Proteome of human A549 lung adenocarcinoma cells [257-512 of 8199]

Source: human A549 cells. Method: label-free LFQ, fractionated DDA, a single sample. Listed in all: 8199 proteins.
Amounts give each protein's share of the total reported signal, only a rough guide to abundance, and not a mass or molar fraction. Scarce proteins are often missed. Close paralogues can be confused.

  RPL23A [0.067%]
  IDH1 [0.067%]
  RARS1 [0.067%]
  HNRNPA3 [0.067%]
  GLUD1 [0.067%]
  TGM2 [0.067%]
  RPS6 [0.067%]
  CACYBP [0.067%]
  VDAC2 [0.066%]
  RPL18 [0.066%]
  TPR [0.066%]
  TARS1 [0.066%]
  CALU [0.066%]
  PRKCSH [0.065%]
  RBBP7 [0.065%]
  MYL6 [0.064%]
  IMPDH2 [0.064%]
  B4E0X8 Far upstream element-binding protein 1 [0.064%]
  RNF213 [0.064%]
  RPL17 [0.063%]
  IARS1 [0.063%]
  LTA4H [0.063%]
  RPL8 [0.063%]
  PPA1 [0.063%]
  A0A384N6B9 Epididymis secretory sperm binding protein [0.062%]
  COPA [0.062%]
  KHSRP [0.062%]
  TPM4 [0.062%]
  CSTB [0.062%]
  TRAP1 [0.061%]
  CTSD [0.061%]
  RNH1 [0.061%]
  MCM4 [0.061%]
  RUVBL1 [0.061%]
  EFTUD2 [0.061%]
  RPL15 [0.061%]
  PRDX3 [0.061%]
  RPL10 [0.06%]
  HUWE1 [0.06%]
  RPS11 [0.06%]
  TMSB10 [0.06%]
  B2RCM3 Calpain-2 catalytic subunit [0.059%]
  YWHAB [0.059%]
  PSMD11 [0.059%]
  RPL23 [0.059%]
  RPL26 [0.059%]
  COTL1 [0.059%]
  CAPZB [0.059%]
  TMPO [0.059%]
  MAT2A [0.059%]
  MIF [0.059%]
  PSME1 [0.059%]
  HADHB [0.059%]
  NAP1L1 [0.058%]
  ETFA [0.058%]
  RPL27A [0.058%]
  DARS1 [0.058%]
  GSR [0.058%]
  RCN1 [0.058%]
  XPO1 [0.058%]
  HMGB1/HMGB1P1 [0.058%]
  ECH1 [0.058%]
  EIF4G1 [0.058%]
  ETFB [0.057%]
  MCM6 [0.057%]
  PTBP1 [0.057%]
  CRIP1 [0.057%]
  HSPA2 [0.057%]
  PPP1CA [0.057%]
  RPS20 [0.056%]
  ARF1 [0.056%]
  RPL14 [0.056%]
  ANP32A [0.056%]
  SHMT2 [0.056%]
  CTTN [0.056%]
  RPS16 [0.056%]
  UQCRC1 [0.055%]
  RPS15A [0.055%]
  RPS14 [0.055%]
  RBMX [0.055%]
  S100A11 [0.055%]
  EIF2S2 [0.055%]
  IPO5 [0.055%]
  G3BP1 [0.054%]
  APEX1 [0.054%]
  PHB2 [0.054%]
  KIF5B [0.054%]
  DDX1 [0.054%]
  PSMA7 [0.053%]
  PRDX5 [0.053%]
  UQCRC2 [0.053%]
  ARHGDIA [0.053%]
  UBA2 [0.053%]
  MACROH2A1 [0.052%]
  HSPE1 [0.052%]
  PSMD1 [0.052%]
  DHX15 [0.052%]
  NASP [0.052%]
  PTGES3 [0.052%]
  TJP1 [0.052%]
  ACTR3 [0.052%]
  GSTO1 [0.051%]
  CD44 [0.051%]
  MYL12B/MYL12A [0.051%]
  EIF5B [0.051%]
  PSMC2 [0.051%]
  FKBP3 [0.05%]
  PTMA [0.05%]
  PSMA1 [0.05%]
  EIF3C/EIF3CL [0.05%]
  COPB1 [0.05%]
  PSAT1 [0.05%]
  RUVBL2 [0.05%]
  SNRNP70 [0.05%]
  CAVIN1 [0.05%]
  RPL27 [0.049%]
  FBL [0.049%]
  DNAJA1 [0.049%]
  SEPT9 [0.049%]
  SF3B3 [0.049%]
  PFAS [0.049%]
  KARS1 [0.049%]
  ANXA3 [0.049%]
  PRDX4 [0.049%]
  HNRNPF [0.049%]
  EIF2S3/EIF2S3B [0.048%]
  SET [0.048%]
  YWHAG [0.048%]
  NARS1 [0.048%]
  CS [0.048%]
  ERH [0.048%]
  KRT19 [0.048%]
  DDX21 [0.048%]
  CSRP1 [0.047%]
  AKR1D1 [0.047%]
  HINT1 [0.047%]
  SRSF2 [0.047%]
  CTNNA1 [0.047%]
  CPS1 [0.047%]
  PSMC4 [0.047%]
  USP5 [0.047%]
  EHD2 [0.047%]
  RANBP2 [0.046%]
  DSP [0.046%]
  EIF4H [0.046%]
  RPL18A [0.046%]
  NUDC [0.046%]
  NSFL1C [0.046%]
  SF3B2 [0.046%]
  SRSF3 [0.046%]
  RPS17 [0.046%]
  MCM5 [0.045%]
  TPM1 [0.045%]
  RTCB [0.045%]
  MCM2 [0.044%]
  HNRNPAB [0.044%]
  MYBBP1A [0.044%]
  SUPT16H [0.044%]
  BANF1 [0.044%]
  EIF2S1 [0.044%]
  PAICS [0.044%]
  RBM14 [0.044%]
  RPL19 [0.044%]
  HMOX1 [0.044%]
  PDLIM1 [0.043%]
  PSMA3 [0.043%]
  LRRC59 [0.043%]
  PON2 [0.043%]
  PSMA6 [0.043%]
  NOP56 [0.043%]
  TNPO1 [0.043%]
  GNB2 [0.043%]
  RHOA [0.042%]
  EIF3L [0.042%]
  MYH10 [0.042%]
  DDB1 [0.042%]
  RPL24 [0.042%]
  HNRNPUL1 [0.042%]
  HNRNPUL2 [0.042%]
  PSMA5 [0.042%]
  UBE2N/UBE2NL [0.042%]
  MAPRE1 [0.042%]
  KRT1 [0.042%]
  VPS35 [0.042%]
  SRSF7 [0.042%]
  YARS1 [0.041%]
  VAT1 [0.041%]
  MCM7 [0.041%]
  DTYMK [0.041%]
  CAST [0.041%]
  STRAP [0.041%]
  VARS1 [0.041%]
  FABP5 [0.041%]
  TBCB [0.041%]
  ANXA11 [0.041%]
  ANXA7 [0.041%]
  MARCKS [0.041%]
  HNRNPDL [0.04%]
  TAF15 [0.04%]
  IGF2BP1 [0.04%]
  CTPS1 [0.04%]
  TOP2A [0.04%]
  SNRPD2 [0.04%]
  BCAP31 [0.04%]
  RPS21 [0.04%]
  RSL1D1 [0.04%]
  MARS1 [0.04%]
  AHSA1 [0.04%]
  H2AZ2/H2AZ1 [0.04%]
  LMNB2 [0.04%]
  ARPC2 [0.04%]
  CAPZA2 [0.04%]
  PSMD13 [0.04%]
  POR [0.039%]
  MKI67 [0.039%]
  EIF4B [0.039%]
  GART [0.039%]
  TBCA [0.039%]
  HSD17B10 [0.039%]
  FARSB [0.039%]
  DBI [0.039%]
  RPS23 [0.039%]
  RPS28 [0.039%]
  OLA1 [0.039%]
  SSRP1 [0.039%]
  EHD1 [0.039%]
  MYO1B [0.038%]
  RPL34 [0.038%]
  CCAR2 [0.038%]
  PAFAH1B3 [0.038%]
  Q53FT8 Proteasome subunit beta type [0.038%]
  OTUB1 [0.038%]
  SFN [0.038%]
  PSAP [0.038%]
  GFPT1 [0.038%]
  TOP1 [0.038%]
  SLC25A3 [0.038%]
  QARS1 [0.038%]
  EIF4G2 [0.038%]
  CORO1C [0.038%]
  CYB5B [0.038%]
  RPS13 [0.038%]
  UBR4 [0.038%]
  CTSB [0.037%]
  RPL31 [0.037%]
  CTNND1 [0.037%]
  SF3A1 [0.037%]
  SQOR [0.037%]
  GRHPR [0.037%]
  STMN1 [0.037%]
  GARS1 [0.037%]
  CAPN1 [0.037%]
  RAD23B [0.037%]
  B4DH52 General transcription factor II-I [0.037%]
  RNPEP [0.036%]
  AGR2 [0.036%]